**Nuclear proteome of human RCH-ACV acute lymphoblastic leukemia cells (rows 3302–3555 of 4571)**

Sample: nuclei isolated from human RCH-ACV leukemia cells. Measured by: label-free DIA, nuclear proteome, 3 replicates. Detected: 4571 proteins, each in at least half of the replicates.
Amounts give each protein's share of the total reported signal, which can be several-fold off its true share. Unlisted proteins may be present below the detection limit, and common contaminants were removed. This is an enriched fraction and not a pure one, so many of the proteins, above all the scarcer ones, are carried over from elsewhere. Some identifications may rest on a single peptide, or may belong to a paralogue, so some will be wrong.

Rank	Gene	Description	Share (ppm)	Found in	Known location
3302	ATRIP	ATR-interacting protein	19	3/3	nucleus
3303	COMMD3	COMM domain-containing protein 3	19	3/3	cytoplasm and nucleus
3304	KIF5B	Kinesin-1 heavy chain	19	3/3	cytoplasm and cytoskeleton
3305	SLC35E1	Solute carrier family 35 member E1	19	3/3	membrane
3306	CPNE1	Copine-1	19	3/3	nucleus and cytoplasm
3307	CNOT8	CCR4-NOT transcription complex subunit 8	19	3/3	cytoplasm and nucleus
3308	E2F6	Transcription factor E2F6	19	3/3	nucleus
3309	HTRA2	Serine protease HTRA2, mitochondrial	19	3/3	mitochondrion and endoplasmic reticulum
3310	SBF1	Myotubularin-related protein 5	19	3/3	cytoplasm and perinuclear region
3311	ESCO2	N-acetyltransferase ESCO2	19	3/3	nucleus and chromosome
3312	DCAF13	DDB1- and CUL4-associated factor 13	19	3/3	nucleus and nucleolus
3313	RPL10A	Large ribosomal subunit protein uL1	19	3/3	cytoplasm
3314	ZSCAN25	Zinc finger and SCAN domain-containing protein 25	19	3/3	nucleus
3315	BST2	Bone marrow stromal antigen 2	19	3/3	Golgi and cell membrane
3316	CABIN1	Calcineurin-binding protein cabin-1	19	3/3	nucleus
3317	CNTRL	Centriolin	19	3/3	cytoplasm and cytoskeleton
3318	SPTLC1	Serine palmitoyltransferase 1	19	3/3	endoplasmic reticulum
3319	ERF	ETS domain-containing transcription factor ERF	19	3/3	nucleus
3320	NIP7	60S ribosome subunit biogenesis protein NIP7 homolog	19	3/3	nucleus and nucleolus
3321	REPS1	RalBP1-associated Eps domain-containing protein 1	19	3/3	membrane and clathrin-coated pit
3322	PRPS2	Ribose-phosphate pyrophosphokinase 2	19	3/3	
3323	SURF1	Surfeit locus protein 1	19	3/3	mitochondrion
3324	LZTR1	Leucine-zipper-like transcriptional regulator 1	18	3/3	endomembrane system and recycling endosome
3325	C1orf52	UPF0690 protein C1orf52	18	3/3	
3326	HOMER1	Homer protein homolog 1	18	3/3	cytoplasm and postsynaptic density
3327	FOXP1	Forkhead box protein P1	18	3/3	nucleus
3328	MAD2L1BP	MAD2L1-binding protein	18	3/3	nucleus and cytoplasm
3329	IRF1	Interferon regulatory factor 1	18	3/3	nucleus and cytoplasm
3330	PRDM2	PR domain zinc finger protein 2	18	3/3	nucleus
3331	SCO2	Protein SCO2 homolog, mitochondrial	18	3/3	mitochondrion
3332	AKR1A1	Aldo-keto reductase family 1 member A1	18	3/3	cytoplasm and cytosol
3333	PPP6R3	Serine/threonine-protein phosphatase 6 regulatory subunit 3	18	3/3	cytoplasm and nucleus
3334	PLOD1	Procollagen-lysine,2-oxoglutarate 5-dioxygenase 1	18	3/3	rough endoplasmic reticulum membrane
3335	FAM3C	Protein FAM3C	18	3/3	secreted and cytoplasmic vesicle
3336	DNTTIP2	Deoxynucleotidyltransferase terminal-interacting protein 2	18	3/3	nucleus and nucleolus
3337	PAK2	Serine/threonine-protein kinase PAK 2	18	3/3	cytoplasm and nucleus
3338	ZBTB1	Zinc finger and BTB domain-containing protein 1	18	3/3	nucleus and nucleoplasm
3339	DEF6	Differentially expressed in FDCP 6 homolog	18	3/3	cytoplasm and cell membrane
3340	PIK3C2A	Phosphatidylinositol 4-phosphate 3-kinase C2 domain-containing subunit alpha	18	3/3	cell membrane and cytoplasmic vesicle
3341	EXO1	Exonuclease 1	18	3/3	nucleus
3342	PPFIBP1	Liprin-beta-1	18	3/3	cytoplasm and cell cortex
3343	ARHGAP19	Rho GTPase-activating protein 19	18	3/3	nucleus
3344	PDCD6IP	Programmed cell death 6-interacting protein	18	3/3	cytoplasm and cytosol
3345	URI1	Unconventional prefoldin RPB5 interactor 1	18	3/3	nucleus and cytoplasm
3346	RFXAP	Regulatory factor X-associated protein	18	3/3	nucleus
3347	CAT	Catalase	18	3/3	peroxisome
3348	XRCC4	DNA repair protein XRCC4	18	3/3	nucleus and chromosome
3349	AGO1	Protein argonaute-1	18	3/3	cytoplasm and p-body
3350	RAP2C	Ras-related protein Rap-2c	18	3/3	cytoplasm and recycling endosome membrane
3351	KLF16	Krueppel-like factor 16	18	3/3	nucleus
3352	SCNM1	Sodium channel modifier 1	18	3/3	nucleus and nucleoplasm
3353	E2F3	Transcription factor E2F3	18	3/3	nucleus
3354	NCOA3	Nuclear receptor coactivator 3	18	3/3	cytoplasm and nucleus
3355	MPRIP	Myosin phosphatase Rho-interacting protein	18	3/3	cytoplasm and cytoskeleton
3356	GNPAT	Dihydroxyacetone phosphate acyltransferase	18	3/3	peroxisome
3357	IARS2	Isoleucine--tRNA ligase, mitochondrial	18	2/3	mitochondrion
3358	ZNF646	Zinc finger protein 646	18	3/3	nucleus
3359	PIGN	GPI ethanolamine phosphate transferase 1	18	3/3	endoplasmic reticulum
3360	TRIM27	Zinc finger protein RFP	18	3/3	nucleus and cytoplasm
3361	FXR2	RNA-binding protein FXR2	18	3/3	cytoplasm and cytoplasmic ribonucleoprotein granule
3362	RDH13	Retinol dehydrogenase 13	18	3/3	mitochondrion
3363	ZFP36L2	mRNA decay activator protein ZFP36L2	18	3/3	nucleus and cytoplasm
3364	ING2	Inhibitor of growth protein 2	18	3/3	nucleus
3365	LTV1	Protein LTV1 homolog	18	3/3	cytoplasm
3366	ZBED1	E3 SUMO-protein ligase ZBED1	18	3/3	nucleus and pml body
3367	BARD1	BRCA1-associated RING domain protein 1	18	3/3	nucleus
3368	TTK	Dual specificity protein kinase TTK	18	3/3	
3369	PROSER1	Proline and serine-rich protein 1	18	3/3	
3370	COA7	Cytochrome c oxidase assembly factor 7	18	3/3	mitochondrion
3371	ZW10	Centromere/kinetochore protein zw10 homolog	18	3/3	cytoplasm and endoplasmic reticulum
3372	GBF1	Golgi-specific brefeldin A-resistance guanine nucleotide exchange factor 1	18	3/3	Golgi and endoplasmic reticulum
3373	BIN1	Myc box-dependent-interacting protein 1	18	3/3	nucleus and cytoplasm
3374	ZNF316	Zinc finger protein 316	18	3/3	nucleus
3375	USP11	Ubiquitin carboxyl-terminal hydrolase 11	18	3/3	nucleus and cytoplasm
3376	PLCB2	1-phosphatidylinositol 4,5-bisphosphate phosphodiesterase beta-2	18	3/3	
3377	RAD54L	DNA repair and recombination protein RAD54-like	18	3/3	nucleus
3378	ABCC1	Multidrug resistance-associated protein 1	18	3/3	cell membrane and basolateral cell membrane
3379	PARVB	Beta-parvin	18	3/3	cell junction and focal adhesion
3380	APOBEC3C	DNA dC->dU-editing enzyme APOBEC-3C	18	2/3	nucleus and cytoplasm
3381	PRDX5	Peroxiredoxin-5, mitochondrial	18	3/3	mitochondrion and cytoplasm
3382	WIPF2	WAS/WASL-interacting protein family member 2	18	3/3	cytoplasm and cytoskeleton
3383	SIRT5	NAD-dependent protein deacylase sirtuin-5, mitochondrial	18	2/3	mitochondrion and cytoplasm
3384	PKN3	Serine/threonine-protein kinase N3	18	3/3	nucleus and cytoplasm
3385	DNAAF5	Dynein axonemal assembly factor 5	17	3/3	cytoplasm and dynein axonemal particle
3386	SEC31A	Protein transport protein Sec31A	17	3/3	cytoplasm and cytoplasmic vesicle
3387	CUL4B	Cullin-4B	17	3/3	cytoplasm and nucleus
3388	PRDX4	Peroxiredoxin-4	17	2/3	cytoplasm and endoplasmic reticulum
3389	GPBP1	Vasculin	17	3/3	nucleus and cytoplasm
3390	MLYCD	Malonyl-CoA decarboxylase, mitochondrial	17	3/3	cytoplasm and mitochondrion
3391	TSPAN14	Tetraspanin-14	17	3/3	cell membrane
3392	TCF7L2	Transcription factor 7-like 2	17	3/3	nucleus and pml body
3393	MRPS6	Small ribosomal subunit protein bS6m	17	3/3	mitochondrion
3394	ZCRB1	Zinc finger CCHC-type and RNA-binding motif-containing protein 1	17	3/3	nucleus and nucleoplasm
3395	GET3	ATPase GET3	17	3/3	cytoplasm and endoplasmic reticulum
3396	TEC	Tyrosine-protein kinase Tec	17	3/3	cytoplasm and cell membrane
3397	ACOT9	Acyl-coenzyme A thioesterase 9, mitochondrial	17	3/3	mitochondrion
3398	ASF1B	Histone chaperone ASF1B	17	3/3	nucleus and cytoplasm
3399	MVK	Mevalonate kinase	17	3/3	cytoplasm and peroxisome
3400	PSMB7	Proteasome subunit beta type-7	17	3/3	cytoplasm and nucleus
3401	ATAD3B	ATPase family AAA domain-containing protein 3B	17	3/3	mitochondrion
3402	TBC1D10B	TBC1 domain family member 10B	17	3/3	cytoplasm and cell membrane
3403	LAP3	Cytosol aminopeptidase	17	2/3	cytoplasm
3404	YY2	Transcription factor YY2	17	2/3	nucleus
3405	TMEM94	Transmembrane protein 94	17	3/3	endoplasmic reticulum
3406	PEX16	Peroxisomal membrane protein PEX16	17	3/3	peroxisome
3407	CYRIB	CYFIP-related Rac1 interactor B	17	3/3	membrane and mitochondrion
3408	STRIP1	Striatin-interacting protein 1	17	3/3	cytoplasm
3409	NAA50	N-alpha-acetyltransferase 50	17	3/3	cytoplasm and nucleus
3410	DCP1A	mRNA-decapping enzyme 1A	17	3/3	cytoplasm and p-body
3411	DUT	Deoxyuridine 5'-triphosphate nucleotidohydrolase, mitochondrial	17	2/3	nucleus and mitochondrion
3412	MRPL14	Large ribosomal subunit protein uL14m	17	3/3	mitochondrion
3413	TRIOBP	TRIO and F-actin-binding protein	17	3/3	nucleus and cytoplasm
3414	BORCS6	BLOC-1-related complex subunit 6	17	3/3	lysosome
3415	ZC3HAV1L	Zinc finger CCCH-type antiviral protein 1-like	17	3/3	
3416	DUSP12	Dual specificity protein phosphatase 12	17	3/3	nucleus and cytoplasm
3417	MICU1	Calcium uptake protein 1, mitochondrial	17	3/3	mitochondrion
3418	MAPK4	Mitogen-activated protein kinase 4	17	3/3	cytoplasm and nucleus
3419	PSMC5	26S proteasome regulatory subunit 8	17	3/3	cytoplasm and nucleus
3420	GNA15	Guanine nucleotide-binding protein subunit alpha-15	17	3/3	
3421	PKN2	Serine/threonine-protein kinase N2	17	3/3	cytoplasm and nucleus
3422	TERF1	Telomeric repeat-binding factor 1	17	3/3	nucleus and cytoplasm
3423	HNRNPA1L2	Heterogeneous nuclear ribonucleoprotein A1-like 2	17	3/3	nucleus and cytoplasm
3424	HMGXB4	HMG domain-containing protein 4	17	3/3	nucleus
3425	VWA8	von Willebrand factor A domain-containing protein 8	17	3/3	mitochondrion and peroxisome
3426	ALG9	Alpha-1,2-mannosyltransferase ALG9	17	3/3	endoplasmic reticulum
3427	TK1	Thymidine kinase, cytosolic	17	3/3	cytoplasm
3428	FHL1	Four and a half LIM domains protein 1	17	3/3	cytoplasm and nucleus
3429	WASH6P	WAS protein family homolog 6	17	3/3	early endosome membrane and recycling endosome membrane
3430	MTMR1	Phosphatidylinositol-3-phosphate phosphatase MTMR1	17	3/3	cell membrane and cytoplasm
3431	TPD52L2	Tumor protein D54	17	2/3	
3432	STK4	Serine/threonine-protein kinase 4	17	2/3	cytoplasm and nucleus
3433	USP36	Ubiquitin carboxyl-terminal hydrolase 36	17	3/3	nucleus and nucleolus
3434	PTP4A3	Protein tyrosine phosphatase type IVA 3	17	3/3	cell membrane and early endosome
3435	SOD2	Superoxide dismutase [Mn], mitochondrial	17	3/3	mitochondrion
3436	FBXL12	F-box/LRR-repeat protein 12	17	3/3	
3437	POLR3F	DNA-directed RNA polymerase III subunit RPC6	17	3/3	nucleus
3438	LIMA1	LIM domain and actin-binding protein 1	17	3/3	cytoplasm and cell junction
3439	WDR76	WD repeat-containing protein 76	17	3/3	
3440	WDR83	WD repeat domain-containing protein 83	17	2/3	cytoplasm and lysosome
3441	MSANTD4	Myb/SANT-like DNA-binding domain-containing protein 4	17	3/3	
3442	ZCCHC17	Zinc finger CCHC domain-containing protein 17	17	3/3	nucleus and nucleolus
3443	CHPF2	Chondroitin sulfate glucuronyltransferase	17	2/3	Golgi
3444	TMEM209	Transmembrane protein 209	17	3/3	membrane and nucleus
3445	C11orf98	Uncharacterized protein C11orf98	17	3/3	
3446	LRRC57	Leucine-rich repeat-containing protein 57	17	3/3	membrane
3447	TYMS	Thymidylate synthase	17	3/3	nucleus and cytoplasm
3448	DNAJB12	DnaJ homolog subfamily B member 12	17	3/3	endoplasmic reticulum and nucleus
3449	GLT8D1	Glycosyltransferase 8 domain-containing protein 1	17	3/3	membrane
3450	AP4M1	AP-4 complex subunit mu-1	17	3/3	Golgi and early endosome
3451	FAR2	Fatty acyl-CoA reductase 2	17	3/3	peroxisome
3452	ITPR3	Inositol 1,4,5-trisphosphate-gated calcium channel ITPR3	17	3/3	endoplasmic reticulum and cytoplasmic vesicle
3453	RXRA	Retinoic acid receptor RXR-alpha	17	3/3	nucleus and cytoplasm
3454	SP1	Transcription factor Sp1	17	3/3	nucleus and cytoplasm
3455	MTMR10	Myotubularin-related protein 10	17	3/3	
3456	ZFPL1	Zinc finger protein-like 1	17	3/3	Golgi
3457	C7orf50		17	3/3	
3458	ACTN2	Alpha-actinin-2	17	3/3	cytoplasm and myofibril
3459	ASCC2	Activating signal cointegrator 1 complex subunit 2	16	3/3	nucleus
3460	TGFBR3	Transforming growth factor beta receptor type 3	16	2/3	cell membrane and secreted
3461	SWAP70	Switch-associated protein 70	16	3/3	cytoplasm and cell membrane
3462	GAS7	Growth arrest-specific protein 7	16	2/3	cytoplasm
3463	OTUD6B	Deubiquitinase OTUD6B	16	3/3	
3464	GSR	Glutathione reductase, mitochondrial	16	3/3	mitochondrion and cytoplasm
3465	PARP2	Poly [ADP-ribose] polymerase 2	16	3/3	nucleus and chromosome
3466	ACBD3	Golgi resident protein GCP60	16	3/3	Golgi and mitochondrion
3467	C2CD6	Cation channel sperm-associated targeting subunit tau	16	2/3	cell projection and cilium
3468	CDC42SE2	CDC42 small effector protein 2	16	3/3	cytoplasm and cytoskeleton
3469	CTDP1	RNA polymerase II subunit A C-terminal domain phosphatase	16	3/3	nucleus and cytoplasm
3470	DCTN6	Dynactin subunit 6	16	3/3	cytoplasm and cytoskeleton
3471	CNEP1R1	Nuclear envelope phosphatase-regulatory subunit 1	16	3/3	nucleus and cytoplasm
3472	NFIL3	Nuclear factor interleukin-3-regulated protein	16	2/3	nucleus
3473	SULT1C2	Sulfotransferase 1C2	16	3/3	cytoplasm and lysosome
3474	LRRC40	Leucine-rich repeat-containing protein 40	16	3/3	
3475	HSP90AB2P	Putative heat shock protein HSP 90-beta 2	16	2/3	cytoplasm
3476	MT-CYB	Cytochrome b	16	3/3	mitochondrion
3477	ACAA1	3-ketoacyl-CoA thiolase, peroxisomal	16	3/3	peroxisome
3478	GIT2	ARF GTPase-activating protein GIT2	16	3/3	
3479	HSD17B8	(3R)-3-hydroxyacyl-CoA dehydrogenase	16	2/3	mitochondrion
3480	STK3	Serine/threonine-protein kinase 3	16	3/3	cytoplasm and nucleus
3481	MITD1	MIT domain-containing protein 1	16	3/3	late endosome membrane and midbody
3482	FBRS	Probable fibrosin-1	16	3/3	
3483	ZNF8	Zinc finger protein 8	16	3/3	nucleus
3484	ACAP2	Arf-GAP with coiled-coil, ANK repeat and PH domain-containing protein 2	16	3/3	cell membrane and endosome membrane
3485	AKAP9	A-kinase anchor protein 9	16	3/3	Golgi and cytoplasm
3486	GZF1	GDNF-inducible zinc finger protein 1	16	3/3	cytoplasm and nucleus
3487	S100A9	Protein S100-A9	16	3/3	secreted and cytoplasm
3488	DNAJC3	DnaJ homolog subfamily C member 3	16	3/3	endoplasmic reticulum
3489	ALDH6A1	Methylmalonate-semialdehyde/malonate-semialdehyde dehydrogenase [acylating], mitochondrial	16	3/3	mitochondrion
3490	SPATA5L1		16	3/3	
3491	PARD3	Partitioning defective 3 homolog	16	3/3	cytoplasm and endomembrane system
3492	TRIM38	E3 ubiquitin-protein ligase TRIM38	16	3/3	cytoplasm
3493	PRKACA	cAMP-dependent protein kinase catalytic subunit alpha	16	3/3	cytoplasm and cell membrane
3494	JAK1	Tyrosine-protein kinase JAK1	16	3/3	endomembrane system
3495	SCYL1	N-terminal kinase-like protein	16	3/3	cytoplasm and cytoskeleton
3496	ARHGAP5	Rho GTPase-activating protein 5	16	3/3	cytoplasm and cell membrane
3497	ZC3H7A	Zinc finger CCCH domain-containing protein 7A	16	3/3	nucleus
3498	NET1	Neuroepithelial cell-transforming gene 1 protein	16	3/3	cytoplasm and nucleus
3499	ZBTB44	Zinc finger and BTB domain-containing protein 44	16	3/3	nucleus
3500	VPS35L	VPS35 endosomal protein-sorting factor-like	16	3/3	membrane and endosome
3501	SERF1B		16	3/3	
3502	AFF2	AF4/FMR2 family member 2	16	3/3	nucleus
3503	FASTKD1	FAST kinase domain-containing protein 1, mitochondrial	16	3/3	mitochondrion
3504	FAF1	FAS-associated factor 1	16	2/3	nucleus
3505	STK35	Serine/threonine-protein kinase 35	16	3/3	nucleus and nucleolus
3506	RPL18A	Large ribosomal subunit protein eL20	16	3/3	cytoplasm
3507	IGHD	Immunoglobulin heavy constant delta	16	3/3	secreted and cell membrane
3508	CNOT6	CCR4-NOT transcription complex subunit 6	16	3/3	cytoplasm and nucleus
3509	UBE2D2	Ubiquitin-conjugating enzyme E2 D2	16	3/3	
3510	VMA21	Vacuolar ATPase assembly integral membrane protein VMA21	16	2/3	endoplasmic reticulum and cytoplasmic vesicle
3511	HLA-A	HLA class I histocompatibility antigen, A alpha chain	16	2/3	cell membrane and endoplasmic reticulum
3512	TDRD3	Tudor domain-containing protein 3	16	3/3	cytoplasm and nucleus
3513	PPP1R35	Protein phosphatase 1 regulatory subunit 35	16	3/3	cytoplasm and cytoskeleton
3514	FBXL18	F-box/LRR-repeat protein 18	16	3/3	
3515	TAF5L	TAF5-like RNA polymerase II p300/CBP-associated factor-associated factor 65 kDa subunit 5L	16	3/3	nucleus
3516	KIAA0930	Uncharacterized protein KIAA0930	16	3/3	
3517	PLCL2	Inactive phospholipase C-like protein 2	16	3/3	cytoplasm
3518	TTC14	Tetratricopeptide repeat protein 14	15	3/3	
3519	UTP14A	U3 small nucleolar RNA-associated protein 14 homolog A	15	3/3	nucleus and nucleolus
3520	LETMD1	LETM1 domain-containing protein 1	15	3/3	mitochondrion and nucleus
3521	NFATC2IP	NFATC2-interacting protein	15	3/3	nucleus and cytoplasm
3522	CDCA7	Cell division cycle-associated protein 7	15	3/3	nucleus and cytoplasm
3523	SEC24A	Protein transport protein Sec24A	15	3/3	cytoplasmic vesicle and copii-coated vesicle membrane
3524	MRPL47	Large ribosomal subunit protein uL29m	15	3/3	mitochondrion
3525	SLC25A32	Solute carrier family 25 member 32	15	3/3	mitochondrion
3526	PTPRG	Receptor-type tyrosine-protein phosphatase gamma	15	3/3	membrane
3527	MTRES1	Mitochondrial transcription rescue factor 1	15	3/3	mitochondrion
3528	IFI35	Interferon-induced 35 kDa protein	15	3/3	cytoplasm and nucleus
3529	TMEM237	Transmembrane protein 237	15	3/3	membrane and cell projection
3530	PHAX	Phosphorylated adapter RNA export protein	15	3/3	nucleus and nucleoplasm
3531	RANBP6	Ran-binding protein 6	15	3/3	cytoplasm and nucleus
3532	JADE1	Protein Jade-1	15	3/3	nucleus and chromosome
3533	COP1	E3 ubiquitin-protein ligase COP1	15	3/3	nucleus and cytoplasm
3534	TMX3	Protein disulfide-isomerase TMX3	15	3/3	endoplasmic reticulum
3535	PHC3	Polyhomeotic-like protein 3	15	3/3	nucleus
3536	BMS1	Ribosome biogenesis protein BMS1 homolog	15	3/3	nucleus and nucleolus
3537	PLAA	Phospholipase A-2-activating protein	15	3/3	nucleus and cytoplasm
3538	ADAM19	Disintegrin and metalloproteinase domain-containing protein 19	15	3/3	membrane
3539	GSN	Gelsolin	15	3/3	cytoplasm and cytoskeleton
3540	UNK	RING finger protein unkempt homolog	15	3/3	cytoplasm
3541	SMG7	Nonsense-mediated mRNA decay factor SMG7	15	3/3	cytoplasm and nucleus
3542	MLF2	Myeloid leukemia factor 2	15	3/3	cytoplasm and nucleus
3543	CDS2	Phosphatidate cytidylyltransferase 2	15	3/3	endoplasmic reticulum
3544	NMD3	60S ribosomal export protein NMD3	15	3/3	cytoplasm and nucleus
3545	UNC79	Protein unc-79 homolog	15	2/3	cell membrane
3546	HAUS2	HAUS augmin-like complex subunit 2	15	3/3	cytoplasm and cytoskeleton
3547	WNT16	Protein Wnt-16	15	3/3	secreted and extracellular space
3548	LIMK2	LIM domain kinase 2	15	3/3	cytoplasm and cytoskeleton
3549	MCUR1	Mitochondrial calcium uniporter regulator 1	15	3/3	mitochondrion
3550	BRIP1	Fanconi anemia group J protein	15	3/3	nucleus and cytoplasm
3551	IST1	IST1 homolog	15	3/3	cytoplasmic vesicle and cytoplasm
3552	ATXN7L2	Ataxin-7-like protein 2	15	3/3	
3553	PRKAA1	5'-AMP-activated protein kinase catalytic subunit alpha-1	15	3/3	cytoplasm and nucleus
3554	MRPL30	Large ribosomal subunit protein uL30m	15	3/3	mitochondrion
3555	PLS1	Plastin-1	15	3/3	cytoplasm and cell projection